# Felis catus DLD, Dihydrolipoyl dehydrogenase

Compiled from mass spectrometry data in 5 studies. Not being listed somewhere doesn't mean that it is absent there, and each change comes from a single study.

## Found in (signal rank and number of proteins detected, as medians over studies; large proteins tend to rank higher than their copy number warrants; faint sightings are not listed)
heart [no. 52 of 530 (1 study)]
brain [no. 91 of 1300 (1 study)]
renal cortex [no. 140 of 2600 (1 study)]
renal medulla [no. 200 of 2400 (1 study)]
oocytes [no. 240 of 3200 (1 study)]
skeletal muscle [no. 240 of 2100 (1 study)]